Title: CHLRE_01g005150v5 (Aminotransferase class V domain-containing protein), Chlamydomonas reinhardtii

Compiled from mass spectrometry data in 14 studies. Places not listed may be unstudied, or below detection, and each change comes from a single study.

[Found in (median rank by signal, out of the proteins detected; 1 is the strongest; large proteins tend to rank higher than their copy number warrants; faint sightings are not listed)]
- cultured cells — no. 550 of 2600 (13 studies, middle half 200 to 620)

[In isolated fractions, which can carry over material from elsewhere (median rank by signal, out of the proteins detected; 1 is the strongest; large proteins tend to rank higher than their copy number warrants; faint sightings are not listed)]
- cultured cells, thylakoids — no. 590 of 2200 (1 study)

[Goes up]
- very low CO2 (24 h) vs high CO2, in wild type, in Chlamydomonas reinhardtii CC-4349 cells grown photoautotrophically: 3-fold (n=6)
- very low CO2 (24 h) vs high CO2, in CP12 deletion mutant, in Chlamydomonas reinhardtii CC-4349 cells grown photoautotrophically: 2.2-fold (n=6)